## msrA (Peptide methionine sulfoxide reductase MsrA) in Staphylococcus aureus

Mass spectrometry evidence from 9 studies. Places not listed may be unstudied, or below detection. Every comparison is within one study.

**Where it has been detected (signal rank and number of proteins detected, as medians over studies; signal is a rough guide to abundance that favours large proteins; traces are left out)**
- cultured cells: rank 600 of 1300 (8 studies, middle half 460 to 810)

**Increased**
- pooled human serum (2 h) vs RPMI 1640 medium (2 h) — Staphylococcus aureus strain BPH2760 cultured cells — 2.6× (n=6)
- pooled human serum (2 h) vs RPMI 1640 medium (2 h) — Staphylococcus aureus strain BPH2819 cultured cells — 5.3× (n=6)
- 500 µM 2,2-dipyridyl (6 h) vs untreated — Staphylococcus aureus USA300 LAC wild-type cells grown in TSB — 1.6× (n=3)
- 6 µM L15 (5 h) vs DMSO — Staphylococcus aureus USA300 Lac (JE2) cells — 1.6× (n=4)
- growth on bovine serum vs growth on BHI — Staphylococcus aureus JE2 (MRSA) cultures grown on agar — 6.2× (n=5)

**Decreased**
- crizotinib (0.5x MIC, 2 h) vs untreated — S. aureus Newman cultured in TSB — 2× (n=3)
- growth in milk vs growth on BHI — Staphylococcus aureus JE2 (MRSA) cultures grown on agar — 1.8× (n=5)
- growth in milk vs growth on bovine serum — Staphylococcus aureus JE2 (MRSA) cultures grown on agar — 10× (n=5)